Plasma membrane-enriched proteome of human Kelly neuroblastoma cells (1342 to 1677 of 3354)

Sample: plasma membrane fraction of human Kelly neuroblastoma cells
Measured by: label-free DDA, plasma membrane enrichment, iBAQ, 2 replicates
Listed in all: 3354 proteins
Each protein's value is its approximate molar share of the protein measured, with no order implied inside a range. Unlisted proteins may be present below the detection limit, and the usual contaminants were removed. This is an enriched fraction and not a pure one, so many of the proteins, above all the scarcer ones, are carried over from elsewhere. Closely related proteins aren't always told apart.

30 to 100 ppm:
ATP-binding cassette sub-family D member 3 (ABCD3) [known location: peroxisome]
ATP-binding cassette sub-family E member 1 (ABCE1) [known location: cytoplasm and mitochondrion]
ATP-binding cassette sub-family F member 1 (ABCF1) [known location: cytoplasm and nucleus]
Abl interactor 2 (ABI2) [known location: cytoplasm and nucleus]
3-ketoacyl-CoA thiolase, mitochondrial (ACAA2) [known location: mitochondrion]
Medium-chain specific acyl-CoA dehydrogenase, mitochondrial (ACADM) [known location: mitochondrion]
Acetyl-CoA acetyltransferase, mitochondrial (ACAT1) [known location: mitochondrion]
Low molecular weight phosphotyrosine protein phosphatase (ACP1) [known location: cytoplasm]
Long-chain-fatty-acid--CoA ligase 1 (ACSL1) [known location: mitochondrion and peroxisome]
Long-chain-fatty-acid--CoA ligase 4 (ACSL4) [known location: mitochondrion and peroxisome]
Disintegrin and metalloproteinase domain-containing protein 22 (ADAM22) [known location: cell membrane and cell projection]
Adhesion G protein-coupled receptor L3 (ADGRL3) [known location: cell membrane and postsynaptic cell membrane]
Alpha-2A adrenergic receptor (ADRA2A) [known location: cell membrane]
Adenylosuccinate lyase (ADSL)
Adenylosuccinate synthetase isozyme 2 (ADSS2) [known location: cytoplasm and mitochondrion]
1-acyl-sn-glycerol-3-phosphate acyltransferase alpha (AGPAT1) [known location: endoplasmic reticulum]
A-kinase anchor protein 12 (AKAP12) [known location: cytoplasm and cell cortex]
Alpha-aminoadipic semialdehyde dehydrogenase (ALDH7A1) [known location: cytoplasm and cytosol]
Dol-P-Glc:Glc(2)Man(9)GlcNAc(2)-PP-Dol alpha-1,2-glucosyltransferase (ALG10/ALG10B) [known location: endoplasmic reticulum]
Dolichyl pyrophosphate Glc1Man9GlcNAc2 alpha-1,3-glucosyltransferase (ALG8) [known location: endoplasmic reticulum]
ALK tyrosine kinase receptor (ALK) [known location: cell membrane]
Acidic leucine-rich nuclear phosphoprotein 32 family member B (ANP32B) [known location: nucleus and cytoplasm]
AP-1 complex subunit beta-1 (AP1B1) [known location: Golgi and cytoplasmic vesicle]
AP-1 complex subunit gamma-1 (AP1G1) [known location: Golgi and cytoplasmic vesicle]
AP-1 complex subunit mu-1 (AP1M1) [known location: Golgi and cytoplasmic vesicle]
Armadillo repeat-containing protein 1 (ARMC1) [known location: cytoplasm and mitochondrion]
Acid-sensing ion channel 1 (ASIC1) [known location: cell membrane and postsynaptic cell membrane]
Phospholipid-transporting ATPase IH (ATP11A) [known location: cell membrane and early endosome]
Polyamine-transporting ATPase 13A3 (ATP13A3) [known location: recycling endosome membrane and early endosome membrane]
V-type proton ATPase subunit G 2 (ATP6V1G2) [known location: melanosome and cytoplasmic vesicle]
Copper-transporting ATPase 1 (ATP7A) [known location: Golgi and cell membrane]
Phospholipid-transporting ATPase IA (ATP8A1) [known location: cytoplasmic vesicle and secretory vesicle]
Bcl-2 homologous antagonist/killer (BAK1) [known location: mitochondrion]
Mitotic checkpoint protein BUB3 (BUB3) [known location: nucleus and chromosome]
UPF0449 protein C19orf25 (C19orf25)
Multifunctional protein CAD (CAD) [known location: cytoplasm and nucleus]
Cell adhesion molecule 2 (CADM2) [known location: cell membrane and synapse]
Cell adhesion molecule 4 (CADM4) [known location: membrane]
Guided entry of tail-anchored proteins factor CAMLG (CAMLG) [known location: endoplasmic reticulum]
Soluble calcium-activated nucleotidase 1 (CANT1) [known location: endoplasmic reticulum and Golgi]
Caprin-1 (CAPRIN1) [known location: cytoplasm and cytoplasmic ribonucleoprotein granule]
Chromobox protein homolog 3 (CBX3) [known location: nucleus]
Cyclin-Y-like protein 1 (CCNYL1) [known location: cell membrane]
Threonylcarbamoyladenosine tRNA methylthiotransferase (CDKAL1) [known location: endoplasmic reticulum]
Mitochondrial intermembrane space import and assembly protein 40 (CHCHD4) [known location: mitochondrion]
Carbohydrate sulfotransferase 14 (CHST14) [known location: Golgi]
Cytosolic iron-sulfur assembly component 2B (CIAO2B) [known location: nucleus and cytoplasm]
H(+)/Cl(-) exchange transporter 3 (CLCN3) [known location: early endosome membrane and late endosome membrane]
Calmegin (CLGN) [known location: endoplasmic reticulum]
Chloride intracellular channel protein 1 (CLIC1) [known location: nucleus and cytoplasm]
Putative lipid scramblase CLPTM1 (CLPTM1) [known location: membrane]
N-acylneuraminate cytidylyltransferase (CMAS) [known location: nucleus]
CCR4-NOT transcription complex subunit 7 (CNOT7) [known location: nucleus and cytoplasm]
Contactin-associated protein-like 2 (CNTNAP2) [known location: membrane and cell projection]
Catechol O-methyltransferase domain-containing protein 1 (COMTD1) [known location: membrane]
Coatomer subunit beta' (COPB2) [known location: cytoplasm and cytosol]
Coatomer subunit zeta-1 (COPZ1) [known location: cytoplasm and Golgi]
Heme A synthase COX15 (COX15) [known location: mitochondrion]
Tyrosine-protein kinase CSK (CSK) [known location: cytoplasm and cell membrane]
Carboxy-terminal domain RNA polymerase II polypeptide A small phosphatase 1 (CTDSP1) [known location: nucleus]
Lysosomal protective protein (CTSA) [known location: lysosome]
Cytoplasmic FMR1-interacting protein 1 (CYFIP1) [known location: cytoplasm and perinuclear region]
Cytochrome P450 20A1 (CYP20A1) [known location: membrane]
CYFIP-related Rac1 interactor B (CYRIB) [known location: membrane and mitochondrion]
Dynactin subunit 2 (DCTN2) [known location: cytoplasm and cytoskeleton]
dCTP pyrophosphatase 1 (DCTPP1) [known location: mitochondrion and nucleus]
DCN1-like protein 3 (DCUN1D3) [known location: cell membrane and cytoplasm]
D-dopachrome decarboxylase (DDT/DDTL) [known location: cytoplasm]
2,4-dienoyl-CoA reductase [(3E)-enoyl-CoA-producing], mitochondrial (DECR1) [known location: mitochondrion]
Derlin-1 (DERL1) [known location: endoplasmic reticulum]
Diacylglycerol O-acyltransferase 1 (DGAT1) [known location: endoplasmic reticulum]
Dihydroorotate dehydrogenase (quinone), mitochondrial (DHODH) [known location: mitochondrion]
ATP-dependent RNA helicase DHX15 (DHX15) [known location: nucleus and nucleolus]
ATP-dependent RNA helicase DHX30 (DHX30) [known location: cytoplasm and mitochondrion]
Divergent protein kinase domain 1B (DIPK1B) [known location: endoplasmic reticulum]
DnaJ homolog subfamily A member 3, mitochondrial (DNAJA3) [known location: mitochondrion and cytoplasm]
DnaJ homolog subfamily C member 10 (DNAJC10) [known location: endoplasmic reticulum]
Mitochondrial import inner membrane translocase subunit TIM14 (DNAJC19) [known location: mitochondrion]
5-hydroxymethyl-dUMP N-hydrolase (DNPH1) [known location: cytoplasm and nucleus]
Dolichyldiphosphatase 1 (DOLPP1) [known location: endoplasmic reticulum]
Developmentally-regulated GTP-binding protein 1 (DRG1) [known location: nucleus and cytoplasm]
Desmoglein-2 (DSG2) [known location: cell membrane and cell junction]
Cytoplasmic dynein 1 heavy chain 1 (DYNC1H1) [known location: cytoplasm and cytoskeleton]
Cytoplasmic dynein 1 intermediate chain 2 (DYNC1I2) [known location: cytoplasm and cytoskeleton]
Receptor-binding cancer antigen expressed on SiSo cells (EBAG9) [known location: Golgi]
Delta(3,5)-Delta(2,4)-dienoyl-CoA isomerase, mitochondrial (ECH1) [known location: mitochondrion and peroxisome]
Evolutionarily conserved signaling intermediate in Toll pathway, mitochondrial (ECSIT) [known location: cytoplasm and nucleus]
Eukaryotic translation elongation factor 1 epsilon-1 (EEF1E1) [known location: cytoplasm and cytosol]
Protein EFR3 homolog B (EFR3B) [known location: cell membrane and cytoplasm]
116 kDa U5 small nuclear ribonucleoprotein component (EFTUD2) [known location: nucleus]
Eukaryotic translation initiation factor 2 subunit 2 (EIF2S2) [known location: cytoplasm and cytosol]
Eukaryotic translation initiation factor 3 subunit B (EIF3B) [known location: cytoplasm and stress granule]
Eukaryotic translation initiation factor 3 subunit D (EIF3D) [known location: cytoplasm]
Eukaryotic translation initiation factor 3 subunit G (EIF3G) [known location: cytoplasm and nucleus]
Embigin (EMB) [known location: cell membrane and synapse]
Protein enabled homolog (ENAH) [known location: cytoplasm and cytoskeleton]
Ectonucleotide pyrophosphatase/phosphodiesterase family member 1 (ENPP1) [known location: cell membrane and basolateral cell membrane]
Endoplasmic reticulum metallopeptidase 1 (ERMP1) [known location: endoplasmic reticulum]
Electron transfer flavoprotein subunit alpha, mitochondrial (ETFA) [known location: mitochondrion]
Exosome complex component RRP40 (EXOSC3) [known location: cytoplasm and nucleus]
Acyl-CoA (8-3)-desaturase (FADS1) [known location: endoplasmic reticulum and mitochondrion]
Fatty acyl-CoA reductase 1 (FAR1) [known location: peroxisome]
Fatty acyl-CoA reductase 2 (FAR2) [known location: peroxisome]
Phenylalanine--tRNA ligase beta subunit (FARSB) [known location: cytoplasm]
FGFR1 oncogene partner 2 (FGFR1OP2) [known location: cytoplasm]
Choline/ethanolamine transporter FLVCR1 (FLVCR1) [known location: cell membrane and mitochondrion]
Ferritin light chain (FTL) [known location: cytoplasmic vesicle and autophagosome]
RNA-binding protein FXR1 (FXR1) [known location: cytoplasm and cytoplasmic ribonucleoprotein granule]
RNA-binding protein FXR2 (FXR2) [known location: cytoplasm and cytoplasmic ribonucleoprotein granule]
Gamma-aminobutyric acid receptor subunit beta-3 (GABRB3) [known location: postsynaptic cell membrane and cell membrane]
N-acetylgalactosaminyltransferase 7 (GALNT7) [known location: Golgi]
Trifunctional purine biosynthetic protein adenosine-3 (GART)
Glycerophosphodiester phosphodiesterase 1 (GDE1) [known location: cell membrane and cytoplasmic vesicle membrane]
ATPase GET3 (GET3) [known location: cytoplasm and endoplasmic reticulum]
Gamma-glutamyl hydrolase (GGH) [known location: secreted and extracellular space]
D-glucuronyl C5-epimerase (GLCE) [known location: Golgi]
Glutaredoxin-related protein 5, mitochondrial (GLRX5) [known location: mitochondrion]
Glutamate dehydrogenase 1, mitochondrial (GLUD1/GLUD2) [known location: mitochondrion and endoplasmic reticulum]
Guanine nucleotide-binding protein G(I)/G(S)/G(O) subunit gamma-8 (GNG8) [known location: cell membrane]
Dihydroxyacetone phosphate acyltransferase (GNPAT) [known location: peroxisome]
Glucosamine-6-phosphate deaminase 1 (GNPDA1) [known location: cytoplasm]
Golgin subfamily A member 5 (GOLGA5) [known location: Golgi]
Golgi membrane protein 1 (GOLM1) [known location: Golgi]
Neuronal membrane glycoprotein M6-b (GPM6B) [known location: cell membrane]
Phospholipid hydroperoxide glutathione peroxidase GPX4 (GPX4) [known location: mitochondrion and cytoplasm]
Glutamate receptor ionotropic, delta-1 (GRID1) [known location: postsynaptic cell membrane]
Glutamate receptor ionotropic, kainate 3 (GRIK3) [known location: cell membrane and postsynaptic cell membrane]
Glutathione S-transferase kappa 1 (GSTK1) [known location: peroxisome]
Histone H1.4 (H1-4) [known location: nucleus and chromosome]
Haloacid dehalogenase-like hydrolase domain-containing 5 (HDHD5)
Adenosine 5'-monophosphoramidase HINT2 (HINT2) [known location: mitochondrion]
Heme oxygenase 1 (HMOX1) [known location: endoplasmic reticulum]
Heterogeneous nuclear ribonucleoprotein D-like (HNRNPDL) [known location: nucleus and cytoplasm]
Heterogeneous nuclear ribonucleoprotein H3 (HNRNPH3) [known location: nucleus]
3-keto-steroid reductase/17-beta-hydroxysteroid dehydrogenase 7 (HSD17B7) [known location: endoplasmic reticulum]
Isocitrate dehydrogenase [NADP] cytoplasmic (IDH1) [known location: cytoplasm and cytosol]
Isocitrate dehydrogenase [NADP], mitochondrial (IDH2) [known location: mitochondrion]
Interferon gamma receptor 1 (IFNGR1) [known location: cell membrane]
Insulin-like growth factor 2 mRNA-binding protein 2 (IGF2BP2) [known location: nucleus and cytoplasm]
Insulin-like growth factor 2 mRNA-binding protein 3 (IGF2BP3) [known location: nucleus and cytoplasm]
Insulin-like growth factor-binding protein-like 1 (IGFBPL1) [known location: secreted]
Inhibitor of nuclear factor kappa-B kinase-interacting protein (IKBIP) [known location: endoplasmic reticulum]
Inositol 1,4,5-trisphosphate-gated calcium channel ITPR1 (ITPR1) [known location: endoplasmic reticulum and cytoplasmic vesicle]
Junctional adhesion molecule B (JAM2) [known location: cell membrane and cell junction]
Junctional adhesion molecule C (JAM3) [known location: cell membrane and cell junction]
Cytosol aminopeptidase (LAP3) [known location: cytoplasm]
Lysosomal-associated transmembrane protein 4A (LAPTM4A) [known location: endomembrane system]
Leucine--tRNA ligase, cytoplasmic (LARS1) [known location: cytoplasm]
LEM domain-containing protein 2 (LEMD2) [known location: nucleus and cytoplasm]
Lysosomal cobalamin transport escort protein LMBD1 (LMBRD1) [known location: endoplasmic reticulum and lysosome]
Lipase maturation factor 2 (LMF2) [known location: endoplasmic reticulum]
Leucyl-cystinyl aminopeptidase (LNPEP) [known location: cell membrane and secreted]
Acyl-CoA:lysophosphatidylglycerol acyltransferase 1 (LPGAT1) [known location: endoplasmic reticulum]
U6 snRNA-associated Sm-like protein LSm2 (LSM2) [known location: nucleus]
Luc7-like protein 3 (LUC7L3) [known location: nucleus]
Core histone macro-H2A.1 (MACROH2A1) [known location: nucleus and chromosome]
Protein MANBAL (MANBAL) [known location: membrane]
Glycoprotein endo-alpha-1,2-mannosidase (MANEA) [known location: Golgi]
Dual specificity mitogen-activated protein kinase kinase 2 (MAP2K2) [known location: cytoplasm and membrane]
Membrane-bound glycerophospholipid O-acyltransferase 2 (MBOAT2) [known location: endoplasmic reticulum]
Mucolipin-1 (MCOLN1) [known location: late endosome membrane and lysosome]
MTOR-associated protein MEAK7 (MEAK7) [known location: membrane and cytoplasm]
tRNA (guanine-N(7)-)-methyltransferase (METTL1) [known location: nucleus]
Microfibril-associated glycoprotein 3 (MFAP3) [known location: cell membrane]
Mitochondrial fission factor (MFF) [known location: mitochondrion and peroxisome]
Major facilitator superfamily domain-containing protein 10 (MFSD10) [known location: nucleus and cell membrane]
Transport and Golgi organization protein 1 homolog (MIA3) [known location: endoplasmic reticulum]
Max-like protein X (MLX) [known location: cytoplasm and nucleus]
Mitochondrial inner membrane protein Mpv17 (MPV17) [known location: mitochondrion]
Large ribosomal subunit protein uL1m (MRPL1) [known location: mitochondrion]
Large ribosomal subunit protein uL13m (MRPL13) [known location: mitochondrion]
Large ribosomal subunit protein uL16m (MRPL16) [known location: mitochondrion]
Large ribosomal subunit protein uL2m (MRPL2) [known location: mitochondrion]
Large ribosomal subunit protein uL24m (MRPL24) [known location: mitochondrion]
Large ribosomal subunit protein mL37 (MRPL37) [known location: mitochondrion]
Large ribosomal subunit protein mL41 (MRPL41) [known location: mitochondrion]
Large ribosomal subunit protein mL42 (MRPL42) [known location: mitochondrion]
Large ribosomal subunit protein mL46 (MRPL46) [known location: mitochondrion]
Large ribosomal subunit protein mL48 (MRPL48) [known location: mitochondrion]
Large ribosomal subunit protein mL50 (MRPL50) [known location: mitochondrion]
Large ribosomal subunit protein mL53 (MRPL53) [known location: mitochondrion]
Large ribosomal subunit protein bL9m (MRPL9) [known location: mitochondrion]
Small ribosomal subunit protein uS17m (MRPS17) [known location: mitochondrion]
Protein misato homolog 1 (MSTO1) [known location: mitochondrion and cytoplasm]
Unconventional myosin-VI (MYO6) [known location: Golgi and nucleus]
Beta-soluble NSF attachment protein (NAPB) [known location: membrane]
NBAS subunit of NRZ tethering complex (NBAS) [known location: cytoplasm and endoplasmic reticulum]
Neural cell adhesion molecule 2 (NCAM2) [known location: cell membrane]
Neutral cholesterol ester hydrolase 1 (NCEH1) [known location: cell membrane and microsome]
NADH dehydrogenase [ubiquinone] 1 alpha subcomplex assembly factor 3 (NDUFAF3) [known location: nucleus and mitochondrion]
NF-X1-type zinc finger protein NFXL1 (NFXL1) [known location: membrane]
Na(+)/H(+) exchange regulatory cofactor NHE-RF2 (NHERF2) [known location: endomembrane system and nucleus]
Protein NipSnap homolog 2 (NIPSNAP2) [known location: mitochondrion]
Nicotinamide/nicotinic acid mononucleotide adenylyltransferase 2 (NMNAT2) [known location: Golgi and cytoplasmic vesicle membrane]
NPC intracellular cholesterol transporter 1 (NPC1) [known location: late endosome membrane and lysosome]
Neural proliferation differentiation and control protein 1 (NPDC1) [known location: membrane]
Neuroplastin (NPTN) [known location: cell membrane and postsynaptic density]
Neurensin-2 (NRSN2) [known location: membrane]
Nuclear ubiquitous casein and cyclin-dependent kinase substrate 1 (NUCKS1) [known location: nucleus and chromosome]
Nuclear pore complex protein Nup93 (NUP93) [known location: nucleus and nuclear pore complex]
Optic atrophy 3 protein (OPA3) [known location: mitochondrion]
Ubiquitin thioesterase OTUB1 (OTUB1) [known location: cytoplasm]
Inactive ubiquitin thioesterase OTULINL (OTULINL) [known location: cytoplasm and endoplasmic reticulum]
Mitochondrial inner membrane protein OXA1L (OXA1L) [known location: mitochondrion]
Serine/threonine-protein kinase OSR1 (OXSR1) [known location: cytoplasm]
Programmed cell death 6-interacting protein (PDCD6IP) [known location: cytoplasm and cytosol]
Peroxisomal biogenesis factor 3 (PEX3) [known location: peroxisome]
GPI-N-acetylgalactosamine transferase PGAP4 (PGAP4) [known location: Golgi]
GPI ethanolamine phosphate transferase 3, catalytic subunit (PIGO) [known location: endoplasmic reticulum]
Mitochondrial cardiolipin hydrolase (PLD6) [known location: mitochondrion and Golgi]
Procollagen-lysine,2-oxoglutarate 5-dioxygenase 1 (PLOD1) [known location: rough endoplasmic reticulum membrane]
Phospholipid phosphatase-related protein type 4 (PLPPR4) [known location: postsynaptic density membrane]
Mitochondrial-processing peptidase subunit alpha (PMPCA) [known location: mitochondrion]
Probable thioesterase PNKD (PNKD) [known location: cell membrane and mitochondrion]
Protein O-glucosyltransferase 1 (POGLUT1) [known location: endoplasmic reticulum]
Peptidyl-prolyl cis-trans isomerase F, mitochondrial (PPIF) [known location: mitochondrion]
Serine/threonine-protein phosphatase PP1-beta catalytic subunit (PPP1CB) [known location: cytoplasm and nucleus]
Serine/threonine-protein phosphatase 2A 56 kDa regulatory subunit epsilon isoform (PPP2R5E) [known location: cytoplasm]
Lysosomal thioesterase PPT2 (PPT2) [known location: lysosome]
cAMP-dependent protein kinase catalytic subunit beta (PRKACB) [known location: cytoplasm and cell membrane]
cAMP-dependent protein kinase type II-alpha regulatory subunit (PRKAR2A) [known location: cytoplasm and cell membrane]
Proline-rich protein 11 (PRR11) [known location: cytoplasm and nucleus]
Proline-rich transmembrane protein 4 (PRRT4) [known location: membrane]
PC4 and SFRS1-interacting protein (PSIP1) [known location: nucleus]
26S proteasome regulatory subunit 4 (PSMC1) [known location: cytoplasm and nucleus]
26S proteasome regulatory subunit 6A (PSMC3) [known location: cytoplasm and nucleus]
26S proteasome non-ATPase regulatory subunit 11 (PSMD11) [known location: nucleus and cytoplasm]
26S proteasome non-ATPase regulatory subunit 3 (PSMD3)
Parathymosin (PTMS)
Receptor-type tyrosine-protein phosphatase alpha (PTPRA) [known location: cell membrane and cell junction]
Periodic tryptophan protein 1 homolog (PWP1) [known location: nucleus and nucleolus]
Glutamine--tRNA ligase (QARS1) [known location: cytoplasm and cytosol]
Dihydropteridine reductase (QDPR)
Ras-related protein Rab-32 (RAB32) [known location: mitochondrion and cytoplasmic vesicle]
Ras-related protein Rab-3B (RAB3B) [known location: cell membrane and Golgi]
Ras-related protein Rab-9B (RAB9B) [known location: cell membrane and cytoplasmic vesicle]
Ras-related C3 botulinum toxin substrate 2 (RAC2) [known location: cytoplasm]
Histone-binding protein RBBP7 (RBBP7) [known location: nucleus]
Serine hydrolase RBBP9 (RBBP9)
CAAX prenyl protease 2 (RCE1) [known location: endoplasmic reticulum]
Reticulophagy regulator 2 (RETREG2) [known location: endoplasmic reticulum]
Replication factor C subunit 4 (RFC4) [known location: nucleus]
Rho-related GTP-binding protein RhoU (RHOU) [known location: cell membrane and Golgi]
Required for meiotic nuclear division protein 1 homolog (RMND1) [known location: mitochondrion]
E3 ubiquitin ligase RNF121 (RNF121) [known location: endoplasmic reticulum]
E3 ubiquitin-protein ligase RNF170 (RNF170) [known location: endoplasmic reticulum]
Replication protein A 32 kDa subunit (RPA2) [known location: nucleus and pml body]
RUS family member 1 (RUSF1) [known location: membrane]
Protein Smaug homolog 2 (SAMD4B) [known location: cytoplasm and nucleus]
Ribosome maturation protein SBDS (SBDS) [known location: cytoplasm and nucleus]
Stearoyl-CoA desaturase 5 (SCD5) [known location: endoplasmic reticulum]
Protein SCO1 homolog, mitochondrial (SCO1) [known location: mitochondrion]
Secernin-1 (SCRN1) [known location: cytoplasm]
Stromal cell-derived factor 2 (SDF2) [known location: secreted]
Protein SEC13 homolog (SEC13) [known location: cytoplasmic vesicle and copii-coated vesicle membrane]
Protein transport protein Sec23A (SEC23A) [known location: cytoplasmic vesicle and copii-coated vesicle membrane]
Selenoprotein F (SELENOF) [known location: endoplasmic reticulum]
Serine incorporator 1 (SERINC1) [known location: endoplasmic reticulum]
Splicing factor 3A subunit 3 (SF3A3) [known location: nucleus]
Splicing factor 3B subunit 6 (SF3B6) [known location: nucleus]
Secreted frizzled-related protein 1 (SFRP1) [known location: secreted]
Small glutamine-rich tetratricopeptide repeat-containing protein alpha (SGTA) [known location: cytoplasm and nucleus]
Superkiller complex protein 8 (SKIC8) [known location: nucleus and cytoplasm]
Solute carrier family 12 member 9 (SLC12A9) [known location: cell membrane and lysosome]
Thiamine transporter 1 (SLC19A2) [known location: cell membrane]
Mitochondrial glutathione transporter SLC25A40 (SLC25A40) [known location: mitochondrion]
Sulfate transporter (SLC26A2) [known location: cell membrane and apical cell membrane]
Long-chain fatty acid transport protein 4 (SLC27A4) [known location: endoplasmic reticulum]
Equilibrative nucleoside transporter 1 (SLC29A1) [known location: basolateral cell membrane and apical cell membrane]
Acetyl-coenzyme A transporter 1 (SLC33A1) [known location: endoplasmic reticulum]
Nucleotide sugar transporter SLC35B4 (SLC35B4) [known location: endoplasmic reticulum]
Neutral amino acid transporter 9 (SLC38A9) [known location: lysosome and late endosome membrane]
Zinc transporter ZIP9 (SLC39A9) [known location: Golgi and cell membrane]
Anion exchange protein 2 (SLC4A2) [known location: apical cell membrane and basolateral cell membrane]
Sodium/myo-inositol cotransporter (SLC5A3) [known location: apical cell membrane and basolateral cell membrane]
Sodium-dependent neutral amino acid transporter B(0)AT2 (SLC6A15) [known location: membrane]
Sodium/calcium exchanger 1 (SLC8A1) [known location: cell membrane]
SRA stem-loop-interacting RNA-binding protein, mitochondrial (SLIRP) [known location: mitochondrion and nucleus]
Small integral membrane protein 13 (SMIM13) [known location: membrane]
Survival motor neuron protein (SMN1) [known location: nucleus and gem]
Sphingomyelin phosphodiesterase 3 (SMPD3) [known location: Golgi and cell membrane]
Single-strand selective monofunctional uracil DNA glycosylase (SMUG1) [known location: nucleus]
SNARE-associated protein Snapin (SNAPIN) [known location: membrane and cytoplasm]
U2 small nuclear ribonucleoprotein A' (SNRPA1) [known location: nucleus]
Beta-2-syntrophin (SNTB2) [known location: membrane and cytoplasmic vesicle]
SPARC (SPARC) [known location: secreted and extracellular space]
Serine/arginine-rich splicing factor 4 (SRSF4) [known location: nucleus]
Serine/arginine-rich splicing factor 5 (SRSF5) [known location: nucleus]
Serine/arginine-rich splicing factor 9 (SRSF9) [known location: nucleus]
Stathmin-3 (STMN3) [known location: Golgi and cell projection]
Stomatin (STOM) [known location: cell membrane and cytoplasm]
Serine-threonine kinase receptor-associated protein (STRAP) [known location: cytoplasm and nucleus]
Syntaxin-18 (STX18) [known location: endoplasmic reticulum and Golgi]
Syntaxin-1B (STX1B) [known location: membrane and nucleus]
Syntaxin-binding protein 4 (STXBP4) [known location: cytoplasm]
Protein SGT1 homolog (SUGT1) [known location: cytoplasm and nucleus]
Surfeit locus protein 1 (SURF1) [known location: mitochondrion]
Threonine--tRNA ligase 1, cytoplasmic (TARS1) [known location: cytoplasm]
Tax1-binding protein 1 (TAX1BP1) [known location: cytoplasm and mitochondrion]
Tubulin-specific chaperone A (TBCA) [known location: cytoplasm and cytoskeleton]
Transforming growth factor-beta receptor-associated protein 1 (TGFBRAP1) [known location: cytoplasm and early endosome]
THO complex subunit 3 (THOC3) [known location: nucleus]
TM2 domain-containing protein 3 (TM2D3) [known location: membrane]
Delta(14)-sterol reductase TM7SF2 (TM7SF2) [known location: microsome membrane and endoplasmic reticulum]
Bax inhibitor 1 (TMBIM6) [known location: endoplasmic reticulum]
Transmembrane protein 128 (TMEM128) [known location: membrane]
Transmembrane protein 237 (TMEM237) [known location: membrane and cell projection]
Transmembrane protein 243 (TMEM243) [known location: membrane]
Transmembrane protein 248 (TMEM248) [known location: membrane]
Novel acetylcholine receptor chaperone (TMEM35A) [known location: peroxisome and cytoplasmic vesicle]
Transmembrane protein 51 (TMEM51) [known location: membrane]
Transmembrane protein 94 (TMEM94) [known location: endoplasmic reticulum]
Transmembrane protein 98 (TMEM98) [known location: cell membrane and secreted]
Protein O-mannosyl-transferase TMTC3 (TMTC3) [known location: membrane and endoplasmic reticulum]
Tropomyosin alpha-1 chain (TPM1) [known location: cytoplasm and cytoskeleton]
Translocating chain-associated membrane protein 1 (TRAM1) [known location: endoplasmic reticulum]
TP53-regulated inhibitor of apoptosis 1 (TRIAP1) [known location: mitochondrion]
Multifunctional methyltransferase subunit TRM112-like protein (TRMT112) [known location: nucleus and nucleoplasm]
Tetraspanin-7 (TSPAN7) [known location: membrane]
Golgi apparatus membrane protein TVP23 homolog B (TVP23B) [known location: membrane]
Thioredoxin-interacting protein (TXNIP) [known location: cytoplasm and nucleus]
Splicing factor U2AF 65 kDa subunit (U2AF2) [known location: nucleus]
Ubiquitin-conjugating enzyme E2 K (UBE2K) [known location: cytoplasm]
Uridine 5'-monophosphate synthase (UMPS)
Netrin receptor UNC5B (UNC5B) [known location: cell membrane and membrane raft]
Ubiquinol-cytochrome c reductase complex assembly factor 1 (UQCC1) [known location: mitochondrion and cytoplasmic vesicle]
Valine--tRNA ligase (VARS1)
Vacuolar protein sorting-associated protein 28 homolog (VPS28) [known location: cell membrane and late endosome membrane]
Vacuolar protein sorting-associated protein VTA1 homolog (VTA1) [known location: cytoplasm and endosome membrane]
Vesicle transport through interaction with t-SNAREs homolog 1A (VTI1A) [known location: cytoplasmic vesicle and Golgi]
Methylosome protein WDR77 (WDR77) [known location: nucleus and cytoplasm]
Tyrosine-protein kinase Yes (YES1) [known location: cell membrane and cytoplasm]
Protein YIPF5 (YIPF5) [known location: endoplasmic reticulum and Golgi]
Zinc finger CCCH-type antiviral protein 1-like (ZC3HAV1L)
Palmitoyltransferase ZDHHC18 (ZDHHC18) [known location: Golgi]
Palmitoyltransferase ZDHHC3 (ZDHHC3) [known location: Golgi]